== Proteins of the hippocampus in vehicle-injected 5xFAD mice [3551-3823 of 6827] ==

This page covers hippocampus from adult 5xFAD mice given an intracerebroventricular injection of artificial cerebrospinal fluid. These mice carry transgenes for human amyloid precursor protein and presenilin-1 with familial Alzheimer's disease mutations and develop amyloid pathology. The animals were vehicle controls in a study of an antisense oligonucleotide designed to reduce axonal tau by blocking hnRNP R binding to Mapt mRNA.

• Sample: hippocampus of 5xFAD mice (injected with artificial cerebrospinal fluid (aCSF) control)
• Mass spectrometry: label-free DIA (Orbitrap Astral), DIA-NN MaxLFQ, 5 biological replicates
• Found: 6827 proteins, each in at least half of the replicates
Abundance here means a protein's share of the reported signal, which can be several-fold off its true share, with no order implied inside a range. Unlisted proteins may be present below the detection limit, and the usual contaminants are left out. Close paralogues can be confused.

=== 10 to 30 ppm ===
gene name	name
Abcc4	ATP-binding cassette sub-family C member 4
Abcc8	ATP-binding cassette, sub-family C (CFTR/MRP), member 8
Ablim2	Actin-binding LIM protein 2
Acox1	Peroxisomal acyl-coenzyme A oxidase 1
Acsf3	Malonate--CoA ligase ACSF3, mitochondrial
Adgre5	Adhesion G protein-coupled receptor E5
Afg1l	AFG1-like ATPase
Aif1	Allograft inflammatory factor 1
Aim2	Interferon-inducible protein AIM2
Aldh3a1	Aldehyde dehydrogenase, dimeric NADP-preferring
Amfr	E3 ubiquitin-protein ligase AMFR
Ampd3	AMP deaminase 3
Ank1	Ankyrin-1
Ankrd46	Ankyrin repeat domain-containing protein 46
Anks1b	Ankyrin repeat and sterile alpha motif domain-containing protein 1B
Aph1b	Gamma-secretase subunit APH-1B
Arhgap6	Rho GTPase-activating protein 6
Armcx3	Armadillo repeat-containing X-linked protein 3
Arpp21	cAMP-regulated phosphoprotein 21
Asah2	Neutral ceramidase
Atat1	Alpha-tubulin N-acetyltransferase 1
Atp2c1	Calcium-transporting ATPase type 2C member 1
Banf1	Barrier-to-autointegration factor
Bcas3	BCAS3 microtubule associated cell migration factor
Bche	Cholinesterase
Bcl2l1	Bcl-2-like protein 1
Bmpr2	Bone morphogenetic protein receptor type-2
Bnip3	BCL2/adenovirus E1B 19 kDa protein-interacting protein 3
Bola3	BolA-like protein 3
Brinp1	BMP/retinoic acid-inducible neural-specific protein 1
Btf3	Transcription factor BTF3
C1d	Nuclear nucleic acid-binding protein C1D
C1qbp	Complement component 1 Q subcomponent-binding protein, mitochondrial
Casp6	Caspase-6
Cbarp	Voltage-dependent calcium channel beta subunit-associated regulatory protein
Ccny	Cyclin-Y
Cd180	CD180 antigen
Cdc123	Translation initiation factor eIF2 assembly protein
Chac2	Putative glutathione-specific gamma-glutamylcyclotransferase 2
Chid1	Chitinase domain-containing protein 1
Chordc1	Cysteine and histidine-rich domain-containing protein 1
Cic	Protein capicua homolog
Clip2	CAP-Gly domain-containing linker protein 2
Cln6	Ceroid-lipofuscinosis, neuronal 6
Cnn2	Calponin-2
Cnnm3	Metal transporter CNNM3
Cnot3	CCR4-NOT transcription complex subunit 3
Cog4	Conserved oligomeric Golgi complex subunit 4
Commd5	COMM domain-containing protein 5
Cpm	Carboxypeptidase M
Cpox	Oxygen-dependent coproporphyrinogen-III oxidase, mitochondrial
Crybb1	Beta-crystallin B1
Cspg4	Chondroitin sulfate proteoglycan 4
Ctnna1	Catenin alpha-1
Ctnnb1	Catenin beta-1
Cyb5r4	Cytochrome b5 reductase 4
Dap3	Small ribosomal subunit protein mS29
Dazap1	DAZ-associated protein 1
Dcun1d5	DCN1-like protein 5
Dda1	DET1- and DDB1-associated protein 1
Ddrgk1	DDRGK domain-containing protein 1
Dennd10	DENN domain-containing protein 10
Dhcr7	7-dehydrocholesterol reductase
Dlg3	Disks large homolog 3
Dnaja3	DnaJ homolog subfamily A member 3, mitochondrial
Dnajb4	DnaJ homolog subfamily B member 4
Dock2	Dedicator of cytokinesis protein 2
Dop1a	Protein DOP1A
Dop1b	Protein DOP1B
Ebp	3-beta-hydroxysteroid-Delta(8),Delta(7)-isomerase
Efr3a	Protein EFR3 homolog A
Eif2b5	Translation initiation factor eIF2B subunit epsilon
Eif3c	Eukaryotic translation initiation factor 3 subunit C
Elmo2	Engulfment and cell motility protein 2
Emc6	ER membrane protein complex subunit 6
Emd	Emerin
Enpp6	Glycerophosphocholine cholinephosphodiesterase ENPP6
Epha7	Ephrin type-A receptor 7
Esam	Endothelial cell-selective adhesion molecule
Eya3	Protein phosphatase EYA3
Fbxl4	F-box/LRR-repeat protein 4
Fen1	Flap endonuclease 1
Fermt2	Fermitin family homolog 2
Fgb	Fibrinogen beta chain
Fgd4	FYVE, RhoGEF and PH domain-containing protein 4
Fkbp15	FK506-binding protein 15
Flnc	Filamin-C
Foxk1	Forkhead box protein K1
Fzd2	Frizzled-2
Gabra2	Gamma-aminobutyric acid receptor subunit alpha-2
Galnt1	Polypeptide N-acetylgalactosaminyltransferase 1
Ganc	Neutral alpha-glucosidase C
Gemin5	Gem-associated protein 5
Glmp	Glycosylated lysosomal membrane protein
Gmeb2	Glucocorticoid modulatory element-binding protein 2
Gna12	Guanine nucleotide-binding protein subunit alpha-12
Gng4	Guanine nucleotide-binding protein G(I)/G(S)/G(O) subunit gamma-4
Golm2	Protein GOLM2
Gskip	GSK3B-interacting protein
Gstm6	Glutathione S-transferase Mu 6
Gtf2i	General transcription factor II-I
Gucy2d	Guanylate cyclase D
H2-Ab1	H-2 class II histocompatibility antigen, A beta chain
Hace1	E3 ubiquitin-protein ligase HACE1
Haghl	Hydroxyacylglutathione hydrolase-like protein
Hcn3	Potassium/sodium hyperpolarization-activated cyclic nucleotide-gated channel 3
Hebp2	Heme-binding protein 2
Hnrnpdl	Heterogeneous nuclear ribonucleoprotein D-like
Hykk	Hydroxylysine kinase
Iars1	Isoleucine--tRNA ligase, cytoplasmic
Ids	Iduronate 2-sulfatase
Igkv5-39	Immunoglobulin kappa variable 5-39
Igsf1	Immunoglobulin superfamily member 1
Ipcef1	Interactor protein for cytohesin exchange factors 1
Irf2bp2	Interferon regulatory factor 2-binding protein 2
Irf3	Interferon regulatory factor 3
Itga3	Integrin alpha-3
Itpkb	Kinase
Katnal1	Katanin p60 ATPase-containing subunit A-like 1
Kif1a	Kinesin-like protein KIF1A
Lage3	EKC/KEOPS complex subunit Lage3
Lamtor2	Ragulator complex protein LAMTOR2
Lamtor3	Ragulator complex protein LAMTOR3
Lbr	Delta(14)-sterol reductase LBR
Lias	Lipoyl synthase, mitochondrial
Lingo3	Leucine-rich repeat and immunoglobulin-like domain-containing nogo receptor-interacting protein 3
Lmbrd1	Lysosomal cobalamin transport escort protein LMBD1
Lrba	Lipopolysaccharide-responsive and beige-like anchor protein
Lrrc20	Leucine-rich repeat-containing protein 20
Lss	Lanosterol synthase
Macf1	Microtubule-actin cross-linking factor 1, isoforms 1/2/3/4
Map7	Ensconsin
Matk	Megakaryocyte-associated tyrosine-protein kinase
Mbnl2	Muscleblind-like protein 2
Mboat2	Membrane-bound glycerophospholipid O-acyltransferase 2
Mettl9	Protein-L-histidine N-pros-methyltransferase
Mfsd4a	Major facilitator superfamily domain-containing protein 4A
Mmaa	Methylmalonic aciduria type A homolog, mitochondrial
Mroh1	Maestro heat-like repeat-containing protein family member 1
Mrpl16	Large ribosomal subunit protein uL16m
Mrtfb	Myocardin-related transcription factor B
Myo5a	Unconventional myosin-Va
Myorg	Myogenesis-regulating glycosidase
Ncf2	Neutrophil cytosol factor 2
Ndufaf5	Arginine-hydroxylase NDUFAF5, mitochondrial
Nelfa	Negative elongation factor A
Neu1	Sialidase-1
Nhlrc3	NHL repeat-containing protein 3
Npdc1	Neural proliferation differentiation and control protein 1
Nr2c2	Nuclear receptor subfamily 2 group C member 2
Nrn1	Neuritin
Ntaq1	Protein N-terminal glutamine amidohydrolase
Nudcd3	NudC domain-containing protein 3
Nudt19	Acyl-coenzyme A diphosphatase NUDT19
Nup98	Nuclear pore complex protein Nup98-Nup96
Oard1	ADP-ribose glycohydrolase OARD1
Opalin	Opalin
Otud7b	OTU domain-containing protein 7B
Oxa1l	Mitochondrial inner membrane protein OXA1L
P2ry12	P2Y purinoceptor 12
Pdzd8	PDZ domain-containing protein 8
Pex5	Peroxisomal targeting signal 1 receptor
Pgap1	GPI inositol-deacylase
Pgbd5	PiggyBac transposable element-derived protein 5
Pgghg	Protein-glucosylgalactosylhydroxylysine glucosidase
Pgpep1	Pyroglutamyl-peptidase 1
Phpt1	14 kDa phosphohistidine phosphatase
Pla2g4a	Cytosolic phospholipase A2
Plekha2	Pleckstrin homology domain-containing family A member 2
Plekhb1	Pleckstrin homology domain-containing family B member 1
Polr2j	DNA-directed RNA polymerase II subunit RPB11
Ppp6r1	Serine/threonine-protein phosphatase 6 regulatory subunit 1
Prcp	Lysosomal Pro-X carboxypeptidase
Prkag2	5'-AMP-activated protein kinase subunit gamma-2
Q8C5K5	Uncharacterized protein CXorf38 homolog
Qsox1	Sulfhydryl oxidase 1
Rars2	Probable arginine--tRNA ligase, mitochondrial
Rb1	Retinoblastoma-associated protein
Rbm14	RNA-binding protein 14
Reps2	RalBP1-associated Eps domain-containing protein 2
Rgs20	Regulator of G-protein signaling 20
Rhog	Rho-related GTP-binding protein RhoG
Rnf181	E3 ubiquitin-protein ligase RNF181
Robo2	Roundabout homolog 2
Rpa3	Replication protein A 14 kDa subunit
Rpl8	Large ribosomal subunit protein uL2
Rraga	Ras-related GTP-binding protein A
Rundc3a	RUN domain-containing protein 3A
Rwdd1	RWD domain-containing protein 1
Rwdd4	RWD domain-containing protein 4
Sash1	SAM and SH3 domain-containing protein 1
Scfd2	Sec1 family domain-containing protein 2
Scn8a	Sodium channel protein type 8 subunit alpha
Sdc3	Syndecan-3
Sdf4	45 kDa calcium-binding protein
Sdsl	Serine dehydratase-like
Sel1l	Protein sel-1 homolog 1
Sema6a	Semaphorin-6A
Serping1	Plasma protease C1 inhibitor
Sez6l	Seizure 6-like protein
Sgcd	Delta-sarcoglycan
Shisa9	Protein shisa-9
Slc13a3	Na(+)/dicarboxylate cotransporter 3
Slc20a2	Sodium-dependent phosphate transporter 2
Slc25a29	Mitochondrial basic amino acids transporter
Slc25a44	Solute carrier family 25 member 44
Slc35g2	Solute carrier family 35 member G2
Slc5a7	High affinity choline transporter 1
Slc6a8	Sodium- and chloride-dependent creatine transporter 1
Slitrk2	SLIT and NTRK-like protein 2
Smndc1	Survival of motor neuron-related-splicing factor 30
Smpdl3a	Cyclic GMP-AMP phosphodiesterase SMPDL3A
Snd1	Staphylococcal nuclease domain-containing protein 1
Snx15	Sorting nexin-15
Sparc	SPARC
Sptb	Spectrin beta chain, erythrocytic
Sptbn4	Spectrin beta chain
Srgap3	SLIT-ROBO Rho GTPase-activating protein 3
Srp9	Signal recognition particle 9 kDa protein
Srsf11	Serine and arginine-rich splicing factor 11
Ssbp4	Single stranded DNA binding protein 4
Sting1	Stimulator of interferon genes protein
Stk25	Serine/threonine-protein kinase 25
Strbp	Spermatid perinuclear RNA-binding protein
Strn3	Striatin-3
Stx17	Syntaxin-17
Sugp1	SURP and G-patch domain-containing protein 1
Sumf2	Inactive C-alpha-formylglycine-generating enzyme 2
Swap70	Switch-associated protein 70
Syt5	Synaptotagmin-5
Tada1	Transcriptional adapter 1
Tap1	Antigen peptide transporter 1
Tapbpl	Tapasin-related protein
Tbc1d8b	TBC1 domain family member 8B
Tcirg1	V-type proton ATPase subunit a
Tex264	Testis-expressed protein 264 homolog
Tgtp2/Tgtp1	T-cell-specific guanine nucleotide triphosphate-binding protein 2
Tial1	Nucleolysin TIAR
Tmem132a	Transmembrane protein 132A
Tmem143	Transmembrane protein 143
Tmem177	Transmembrane protein 177
Tmem181a	Transmembrane protein 181A
Tmem205	Transmembrane protein 205
Tmem245	Transmembrane protein 245
Tmem63c	Osmosensitive cation channel TMEM63C
Tmod3	Tropomodulin-3
Tnfaip8l3	Tumor necrosis factor alpha-induced protein 8-like protein 3
Tor3a	Torsin-3A
Tp53bp1	TP53-binding protein 1
Tpk1	Thiamine pyrophosphokinase 1
Trio	Triple functional domain protein
Tsc2	Tuberin
Ttbk1	Tau-tubulin kinase 1
Tulp3	Tubby-related protein 3
Uba5	Ubiquitin-like modifier-activating enzyme 5
Ubac1	Ubiquitin-associated domain-containing protein 1
Ube2h	Ubiquitin-conjugating enzyme E2 H
Ube2v1	Ubiquitin-conjugating enzyme E2 variant 1
Ubl3	Ubiquitin-like protein 3
Ubr1	E3 ubiquitin-protein ligase UBR1
Ubxn2b	UBX domain-containing protein 2B
Ubxn7	UBX domain-containing protein 7
Usp11	Ubiquitin carboxyl-terminal hydrolase 11
Vamp5	Vesicle-associated membrane protein 5
Wasf2	Actin-binding protein WASF2
Washc2	WASH complex subunit 2
Wls	Protein wntless homolog
Xylb	Xylulose kinase
Zdhhc17	Palmitoyltransferase ZDHHC17
Zdhhc5	Palmitoyltransferase ZDHHC5
Zer1	Protein zer-1 homolog
Zmiz2	Zinc finger MIZ domain-containing protein 2
Zmpste24	CAAX prenyl protease 1 homolog